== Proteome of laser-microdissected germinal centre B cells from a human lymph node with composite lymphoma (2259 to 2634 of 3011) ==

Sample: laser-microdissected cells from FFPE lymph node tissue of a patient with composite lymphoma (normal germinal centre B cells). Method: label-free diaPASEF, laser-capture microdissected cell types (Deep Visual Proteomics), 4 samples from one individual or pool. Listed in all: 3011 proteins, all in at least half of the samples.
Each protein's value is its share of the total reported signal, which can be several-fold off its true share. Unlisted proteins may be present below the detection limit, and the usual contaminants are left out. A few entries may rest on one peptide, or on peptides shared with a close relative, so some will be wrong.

gene	name	share (ppm)
MDC1	Mediator of DNA damage checkpoint protein 1	23
TSSC4	U5 small nuclear ribonucleoprotein TSSC4	23
VPS26A	Vacuolar protein sorting-associated protein 26A	23
XPO4	Exportin-4	22
RIPK1	Receptor-interacting serine/threonine-protein kinase 1	22
AIMP2	Aminoacyl tRNA synthase complex-interacting multifunctional protein 2	22
RRM1	Ribonucleoside-diphosphate reductase large subunit	22
UBR1	E3 ubiquitin-protein ligase UBR1	22
AAK1	AP2-associated protein kinase 1	22
UQCRB	Cytochrome b-c1 complex subunit 7	22
STUB1	E3 ubiquitin-protein ligase CHIP	22
FNTA	Protein farnesyltransferase/geranylgeranyltransferase type-1 subunit alpha	22
DHX37	Probable ATP-dependent RNA helicase DHX37	22
LCMT1	Leucine carboxyl methyltransferase 1	22
LYRM7	Complex III assembly factor LYRM7	22
TICAM2/TMED7	TIR domain-containing adapter molecule 2	22
GEMIN5	Gem-associated protein 5	22
EDC3	Enhancer of mRNA-decapping protein 3	22
APOE	Apolipoprotein E	22
DDX54	ATP-dependent RNA helicase DDX54	22
AP1M1	AP-1 complex subunit mu-1	22
ZRANB2	Zinc finger Ran-binding domain-containing protein 2	22
ABCB7	Iron-sulfur clusters transporter ABCB7, mitochondrial	22
GFPT1	Glutamine--fructose-6-phosphate aminotransferase [isomerizing] 1	22
DUSP23	Dual specificity protein phosphatase 23	22
ETFDH	Electron transfer flavoprotein-ubiquinone oxidoreductase, mitochondrial	22
NDUFS8	NADH dehydrogenase [ubiquinone] iron-sulfur protein 8, mitochondrial	22
AASDHPPT	L-aminoadipate-semialdehyde dehydrogenase-phosphopantetheinyl transferase	22
MTA1	Metastasis-associated protein MTA1	22
MRPL39	Large ribosomal subunit protein mL39	22
GSTZ1	Maleylacetoacetate isomerase	22
INTS13	Integrator complex subunit 13	22
BTAF1	TATA-binding protein-associated factor 172	22
DGLUCY	D-glutamate cyclase, mitochondrial	22
ARHGAP9	Rho GTPase-activating protein 9	21
IFI35	Interferon-induced 35 kDa protein	21
MRPL28	Large ribosomal subunit protein bL28m	21
LIG1	DNA ligase 1	21
MRPL12	Large ribosomal subunit protein bL12m	21
PYCR2	Pyrroline-5-carboxylate reductase 2	21
PUDP	Pseudouridine-5'-phosphatase	21
MRGBP	MRG/MORF4L-binding protein	21
CCDC88B	Coiled-coil domain-containing protein 88B	21
PPIL4	Peptidyl-prolyl cis-trans isomerase-like 4	21
GGA2	ADP-ribosylation factor-binding protein GGA2	21
TRIM38	E3 ubiquitin-protein ligase TRIM38	21
METAP2	Methionine aminopeptidase 2	21
WBP2	WW domain-binding protein 2	21
COMMD3	COMM domain-containing protein 3	21
TSC22D4	TSC22 domain family protein 4	21
MORF4L2	Mortality factor 4-like protein 2	21
SCPEP1	Retinoid-inducible serine carboxypeptidase	21
GLRX	Glutaredoxin-1	21
PCF11	Pre-mRNA cleavage complex 2 protein Pcf11	21
OTUD6B	Deubiquitinase OTUD6B	21
CPSF2	Cleavage and polyadenylation specificity factor subunit 2	21
BCAT1	Branched-chain-amino-acid aminotransferase, cytosolic	21
ASAH1	Acid ceramidase	21
BRCC3	Lys-63-specific deubiquitinase BRCC36	21
MRPL46	Large ribosomal subunit protein mL46	21
MAD1L1	Mitotic spindle assembly checkpoint protein MAD1	21
NADSYN1	Glutamine-dependent NAD(+) synthetase	21
EPS15	Epidermal growth factor receptor substrate 15	21
GMPPA	Mannose-1-phosphate guanylyltransferase regulatory subunit alpha	21
PSMG1	Proteasome assembly chaperone 1	21
NFKBIE	NF-kappa-B inhibitor epsilon	21
ITPR1	Inositol 1,4,5-trisphosphate-gated calcium channel ITPR1	21
C8orf82	UPF0598 protein C8orf82	21
SEC23IP	SEC23-interacting protein	21
PUM1	Pumilio homolog 1	21
TSFM	Elongation factor Ts, mitochondrial	20
ENOPH1	Enolase-phosphatase E1	20
REPIN1	DNA-binding protein REPIN1	20
YY1	Transcriptional repressor protein YY1	20
KLF13	Krueppel-like factor 13	20
PPP1R7	Protein phosphatase 1 regulatory subunit 7	20
PEX11B	Peroxisomal membrane protein 11B	20
POGZ	Pogo transposable element with ZNF domain	20
ZHX2	Zinc fingers and homeoboxes protein 2	20
UBE2Z	Ubiquitin-conjugating enzyme E2 Z	20
RIGI	Antiviral innate immune response receptor RIG-I	20
PALLD	Palladin	20
UBA5	Ubiquitin-like modifier-activating enzyme 5	20
TXLNG	Gamma-taxilin	20
PPHLN1	Periphilin-1	20
MED23	Mediator of RNA polymerase II transcription subunit 23	20
UBE2L3	Ubiquitin-conjugating enzyme E2 L3	20
BNIP1	Vesicle transport protein SEC20	20
NACA2	Nascent polypeptide-associated complex subunit alpha-2	20
PHC3	Polyhomeotic-like protein 3	20
PPAN	Suppressor of SWI4 1 homolog	20
PFDN4	Prefoldin subunit 4	20
CKAP5	Cytoskeleton-associated protein 5	20
ITPR2/ITPR1	Inositol 1,4,5-trisphosphate-gated calcium channel ITPR2	20
ITIH4	Inter-alpha-trypsin inhibitor heavy chain H4	20
IRF2BPL	Probable E3 ubiquitin-protein ligase IRF2BPL	20
STAP1	Signal-transducing adaptor protein 1	20
NIFK	MKI67 FHA domain-interacting nucleolar phosphoprotein	20
NELFA	Negative elongation factor A	20
IGHG2	Immunoglobulin heavy constant gamma 2	20
CSDE1	Cold shock domain-containing protein E1	20
RAD9A	Cell cycle checkpoint control protein RAD9A	20
UFM1	Ubiquitin-fold modifier 1	20
SF3B6	Splicing factor 3B subunit 6	20
PTMS	Parathymosin	20
PRG2	Bone marrow proteoglycan	20
PRPSAP1	Phosphoribosyl pyrophosphate synthase-associated protein 1	20
GPATCH11	G patch domain-containing protein 11	20
SCAF1	Splicing factor, arginine/serine-rich 19	20
DHTKD1	2-oxoadipate dehydrogenase complex component E1	20
ZBP1	Z-DNA-binding protein 1	20
NARS1	Asparagine--tRNA ligase, cytoplasmic	20
TRIM33	E3 ubiquitin-protein ligase TRIM33	19
PCCA	Propionyl-CoA carboxylase alpha chain, mitochondrial	19
ELOA	Elongin-A	19
NDRG1	Protein NDRG1	19
SNX12	Sorting nexin-12	19
DERPC	Decreased expression in renal and prostate cancer protein	19
PPIL3	Peptidyl-prolyl cis-trans isomerase-like 3	19
SGTA	Small glutamine-rich tetratricopeptide repeat-containing protein alpha	19
CUL4B	Cullin-4B	19
CNOT2	CCR4-NOT transcription complex subunit 2	19
NOL10	Nucleolar protein 10	19
CCDC137	Coiled-coil domain-containing protein 137	19
VAPB/VAPA	Vesicle-associated membrane protein-associated protein B/C	19
FLI1	Friend leukemia integration 1 transcription factor	19
CLP1	Polyribonucleotide 5'-hydroxyl-kinase Clp1	19
NDUFA6	NADH dehydrogenase [ubiquinone] 1 alpha subcomplex subunit 6	19
GYS1	Glycogen [starch] synthase, muscle	19
TEX10	Testis-expressed protein 10	19
C11orf54	Ester hydrolase C11orf54	19
CEBPZ	CCAAT/enhancer-binding protein zeta	19
HMBS	Porphobilinogen deaminase	19
FCER2	Low affinity immunoglobulin epsilon Fc receptor	19
STAT5B	Signal transducer and activator of transcription 5B	19
MRPS27	Small ribosomal subunit protein mS27	19
BIN2	Bridging integrator 2	19
EHMT2	Histone-lysine N-methyltransferase EHMT2	19
DOCK11	Dedicator of cytokinesis protein 11	19
TNFAIP8	Tumor necrosis factor alpha-induced protein 8	19
PLS3	Plastin-3	19
INTS14	Integrator complex subunit 14	19
MED16	Mediator of RNA polymerase II transcription subunit 16	19
EPSTI1	Epithelial-stromal interaction protein 1	19
FAM120A	Constitutive coactivator of PPAR-gamma-like protein 1	19
AP3B1	AP-3 complex subunit beta-1	19
VPS11	Vacuolar protein sorting-associated protein 11 homolog	19
MBD2	Methyl-CpG-binding domain protein 2	18
DENND4B	DENN domain-containing protein 4B	18
CBX5	Chromobox protein homolog 5	18
EIF4EBP2	Eukaryotic translation initiation factor 4E-binding protein 2	18
SAG	S-arrestin	18
ACAP2	Arf-GAP with coiled-coil, ANK repeat and PH domain-containing protein 2	18
RPS27L	Ribosomal protein eS27-like	18
NUP54	Nucleoporin p54	18
ANKHD1	Ankyrin repeat and KH domain-containing protein 1	18
NOM1	Nucleolar MIF4G domain-containing protein 1	18
HEBP2	Heme-binding protein 2	18
MAN2B1	Lysosomal alpha-mannosidase	18
SDAD1	Protein SDA1 homolog	18
UBE2K	Ubiquitin-conjugating enzyme E2 K	18
INPP5F	Phosphatidylinositide phosphatase SAC2	18
RFTN1	Raftlin	18
MYO1F	Unconventional myosin-If	18
RANBP10	Ran-binding protein 10	18
WRNIP1	ATPase WRNIP1	18
PARN	Poly(A)-specific ribonuclease PARN	18
EPS15L1	Epidermal growth factor receptor substrate 15-like 1	18
ACOT13	Acyl-coenzyme A thioesterase 13	18
RCOR1	REST corepressor 1	18
LAMA5	Laminin subunit alpha-5	18
HGH1	Protein HGH1 homolog	18
ALDH2	Aldehyde dehydrogenase, mitochondrial	18
USP8	Ubiquitin carboxyl-terminal hydrolase 8	18
USP10	Ubiquitin carboxyl-terminal hydrolase 10	18
ATG3	Ubiquitin-like-conjugating enzyme ATG3	18
DNAJC13	DnaJ homolog subfamily C member 13	17
CHD8	Chromodomain-helicase-DNA-binding protein 8	17
COPS5	COP9 signalosome complex subunit 5	17
PITPNB	Phosphatidylinositol transfer protein beta isoform	17
CHTF18	Chromosome transmission fidelity protein 18 homolog	17
MRPL18	Large ribosomal subunit protein uL18m	17
RIC8A	Chaperone Ric-8A	17
DHX30	ATP-dependent RNA helicase DHX30	17
EEA1	Early endosome antigen 1	17
FIS1	Mitochondrial fission 1 protein	17
NAPG	Gamma-soluble NSF attachment protein	17
PHRF1	PHD and RING finger domain-containing protein 1	17
FYTTD1	UAP56-interacting factor	17
SP3	Transcription factor Sp3	17
L2HGDH	L-2-hydroxyglutarate dehydrogenase, mitochondrial	17
SEPHS2	Selenide, water dikinase 2	17
PFDN5	Prefoldin subunit 5	17
PAAF1	Proteasomal ATPase-associated factor 1	17
LAMA4	Laminin subunit alpha-4	17
EIF4EBP1	Eukaryotic translation initiation factor 4E-binding protein 1	17
DNAJC30	DnaJ homolog subfamily C member 30, mitochondrial	17
MAP4K5	Mitogen-activated protein kinase kinase kinase kinase 5	17
GIT2	ARF GTPase-activating protein GIT2	17
RPF2	Ribosome production factor 2 homolog	17
LIN7A/LIN7C	Protein lin-7 homolog A	17
SMARCAL1	SWI/SNF-related matrix-associated actin-dependent regulator of chromatin subfamily A-like protein 1	17
ZGPAT	Zinc finger CCCH-type with G patch domain-containing protein	17
COPS7B	COP9 signalosome complex subunit 7b	17
SLC3A2	Amino acid transporter heavy chain SLC3A2	17
ARFGAP1	ADP-ribosylation factor GTPase-activating protein 1	17
IQGAP2	Ras GTPase-activating-like protein IQGAP2	17
GRSF1	G-rich sequence factor 1	17
HTRA2	Serine protease HTRA2, mitochondrial	16
EPPK1/PLEC	Epiplakin	16
CNOT1	CCR4-NOT transcription complex subunit 1	16
PARP10	Protein mono-ADP-ribosyltransferase PARP10	16
VPS52	Vacuolar protein sorting-associated protein 52 homolog	16
YKT6	Synaptobrevin homolog YKT6	16
NOP14	Nucleolar protein 14	16
THTPA	Thiamine-triphosphatase	16
POFUT1	GDP-fucose protein O-fucosyltransferase 1	16
BMS1	Ribosome biogenesis protein BMS1 homolog	16
PHIP	PH-interacting protein	16
FRMD4A	FERM domain-containing protein 4A	16
UCHL5	Ubiquitin carboxyl-terminal hydrolase isozyme L5	16
SELENOH	Selenoprotein H	16
MORC3	MORC family CW-type zinc finger protein 3	16
NSDHL	Sterol-4-alpha-carboxylate 3-dehydrogenase, decarboxylating	16
WDR82	WD repeat-containing protein 82	16
CD5	T-cell surface glycoprotein CD5	16
MYO9B	Unconventional myosin-IXb	16
PLCG1	1-phosphatidylinositol 4,5-bisphosphate phosphodiesterase gamma-1	16
EXOC8	Exocyst complex component 8	16
XRN1	5'-3' exoribonuclease 1	16
JUP	Junction plakoglobin	16
KPNA3	Importin subunit alpha-4	16
UPF2	Regulator of nonsense transcripts 2	16
RBBP6	E3 ubiquitin-protein ligase RBBP6	16
PGAP1	GPI inositol-deacylase	16
ZNF268	Zinc finger protein 268	16
LZIC	Protein LZIC	16
EIF2D	Eukaryotic translation initiation factor 2D	16
BAG2	BAG family molecular chaperone regulator 2	16
PPP1R12C	Protein phosphatase 1 regulatory subunit 12C	16
CHD1L	Chromodomain-helicase-DNA-binding protein 1-like	16
UIMC1	BRCA1-A complex subunit RAP80	16
PTPRE	Receptor-type tyrosine-protein phosphatase epsilon	16
BMP2K	BMP-2-inducible protein kinase	16
YTHDC1	YTH domain-containing protein 1	16
NDUFAF4	NADH dehydrogenase [ubiquinone] 1 alpha subcomplex assembly factor 4	16
LGALS3BP	Galectin-3-binding protein	16
PDCL3	Phosducin-like protein 3	16
SP2	Transcription factor Sp2	16
CLASP2	CLIP-associating protein 2	16
NSD3	Histone-lysine N-methyltransferase NSD3	16
FABP3	Fatty acid-binding protein, heart	16
COL18A1	Collagen alpha-1(XVIII) chain	15
ARIH1	E3 ubiquitin-protein ligase ARIH1	15
NACC1	Nucleus accumbens-associated protein 1	15
H6PD	GDH/6PGL endoplasmic bifunctional protein	15
RBBP5	Retinoblastoma-binding protein 5	15
ARMT1	Damage-control phosphatase ARMT1	15
NUBP2	Cytosolic Fe-S cluster assembly factor NUBP2	15
CDK1	Cyclin-dependent kinase 1	15
MED22	Mediator of RNA polymerase II transcription subunit 22	15
CDK4	Cyclin-dependent kinase 4	15
FXR1	RNA-binding protein FXR1	15
RPL37A	Large ribosomal subunit protein eL43	15
DDX56	Probable ATP-dependent RNA helicase DDX56	15
CUL1	Cullin-1	15
SYNE2	Nesprin-2	15
DNAJC17	DnaJ homolog subfamily C member 17	15
CCDC22	Coiled-coil domain-containing protein 22	15
MRPL41	Large ribosomal subunit protein mL41	15
PIK3R1	Phosphatidylinositol 3-kinase regulatory subunit alpha	15
KMO	Kynurenine 3-monooxygenase	15
PIN4	Peptidyl-prolyl cis-trans isomerase NIMA-interacting 4	15
CEP250	Centrosome-associated protein CEP250	15
RELB	Transcription factor RelB	15
ALDH1A1	Aldehyde dehydrogenase 1A1	15
SLC4A1AP	Kanadaptin	15
WNK1	Serine/threonine-protein kinase WNK1	15
NUP160	Nuclear pore complex protein Nup160	15
NUB1	NEDD8 ultimate buster 1	15
LUM	Lumican	15
SPAG7	Sperm-associated antigen 7	15
SHOC2	Leucine-rich repeat protein SHOC-2	15
QTRT2	Queuine tRNA-ribosyltransferase accessory subunit 2	15
RNASEH2B	Ribonuclease H2 subunit B	15
USP48	Ubiquitin carboxyl-terminal hydrolase 48	15
MAPK14	Mitogen-activated protein kinase 14	15
JPT1	Jupiter microtubule associated homolog 1	15
CCNT1	Cyclin-T1	15
USP9X	Ubiquitin carboxyl-terminal hydrolase 9X	15
GTPBP1	GTP-binding protein 1	15
GPN1	GPN-loop GTPase 1	15
DCK	Deoxycytidine kinase	14
INTS5	Integrator complex subunit 5	14
ARFIP1	Arfaptin-1	14
CRK	Adapter molecule crk	14
LARS1	Leucine--tRNA ligase, cytoplasmic	14
DES	Desmin	14
PSMB7	Proteasome subunit beta type-7	14
RCN1	Reticulocalbin-1	14
TFG	Protein TFG	14
SRP72	Signal recognition particle subunit SRP72	14
UGDH	UDP-glucose 6-dehydrogenase	14
BAZ2A	Bromodomain adjacent to zinc finger domain protein 2A	14
MORF4L1	Mortality factor 4-like protein 1	14
RABL6	Rab-like protein 6	14
HEATR1	HEAT repeat-containing protein 1	14
RNF170	E3 ubiquitin-protein ligase RNF170	14
VPS29	Vacuolar protein sorting-associated protein 29	14
CREBBP	CREB-binding protein	14
TMEM263	Transmembrane protein 263	14
SACM1L	Phosphatidylinositol-3-phosphatase SAC1	14
SHPK	Sedoheptulokinase	14
DHX8	ATP-dependent RNA helicase DHX8	14
MMTAG2	Multiple myeloma tumor-associated protein 2	14
PSMF1	Proteasome inhibitor PI31 subunit	14
RRP7A	Ribosomal RNA-processing protein 7 homolog A	14
TIMM22	Mitochondrial import inner membrane translocase subunit Tim22	14
TACC3	Transforming acidic coiled-coil-containing protein 3	14
MYL4	Myosin light chain 4	14
PITHD1	PITH domain-containing protein 1	14
GID8	Glucose-induced degradation protein 8 homolog	14
NIBAN3	Protein Niban 3	14
TAB1	TGF-beta-activated kinase 1 and MAP3K7-binding protein 1	14
EIF3J	Eukaryotic translation initiation factor 3 subunit J	14
NDUFA5	NADH dehydrogenase [ubiquinone] 1 alpha subcomplex subunit 5	14
UBXN6	UBX domain-containing protein 6	14
GFER	FAD-linked sulfhydryl oxidase ALR	14
SYNE3	Nesprin-3	14
YBX3	Y-box-binding protein 3	14
PIK3C3	Phosphatidylinositol 3-kinase catalytic subunit type 3	14
CLN6	Ceroid-lipofuscinosis neuronal protein 6	14
VBP1	Prefoldin subunit 3	14
RBM12B	RNA-binding protein 12B	14
FGD2	FYVE, RhoGEF and PH domain-containing protein 2	14
MAK16	Protein MAK16 homolog	14
CASP4	Caspase-4	14
MSH3	DNA mismatch repair protein Msh3	14
SLC25A11	Mitochondrial 2-oxoglutarate/malate carrier protein	14
WDR70	WD repeat-containing protein 70	14
MVD	Diphosphomevalonate decarboxylase	14
ATP2B1	Plasma membrane calcium-transporting ATPase 1	14
NME3	Nucleoside diphosphate kinase 3	14
GTF3C3	General transcription factor 3C polypeptide 3	14
FGFR1OP2	FGFR1 oncogene partner 2	13
TFIP11	Tuftelin-interacting protein 11	13
CARMIL2	Capping protein, Arp2/3 and myosin-I linker protein 2	13
METTL13	eEF1A lysine and N-terminal methyltransferase	13
AP1S2	AP-1 complex subunit sigma-2	13
SURF4	Surfeit locus protein 4	13
GCLC	Glutamate--cysteine ligase catalytic subunit	13
HECTD3	E3 ubiquitin-protein ligase HECTD3	13
PXN	Paxillin	13
F2	Prothrombin	13
AATF	Protein AATF	13
DCTN4	Dynactin subunit 4	13
TTC1	Tetratricopeptide repeat protein 1	13
USP11	Ubiquitin carboxyl-terminal hydrolase 11	13
ERCC5	DNA excision repair protein ERCC-5	13
RBM34	RNA-binding protein 34	13
TCF20	Transcription factor 20	13
BCCIP	BRCA2 and CDKN1A-interacting protein	13
BCL11B	B-cell lymphoma/leukemia 11B	13
TGOLN2	Trans-Golgi network integral membrane protein 2	13
CDK5RAP3	CDK5 regulatory subunit-associated protein 3	13
MOCS3	Adenylyltransferase and sulfurtransferase MOCS3	13
TNIP1	TNFAIP3-interacting protein 1	13
ITGAM	Integrin alpha-M	13
PPP1R14B	Protein phosphatase 1 regulatory subunit 14B	13
PPP2R5C/PPP2R5D	Serine/threonine-protein phosphatase 2A 56 kDa regulatory subunit gamma isoform	13
DUSP3	Dual specificity protein phosphatase 3	13
SGSH	N-sulphoglucosamine sulphohydrolase	13
IFI30	Gamma-interferon-inducible lysosomal thiol reductase	13
PPP6R2	Serine/threonine-protein phosphatase 6 regulatory subunit 2	13
IGHV1-18	Immunoglobulin heavy variable 1-18	13
PARP15	Protein mono-ADP-ribosyltransferase PARP15	13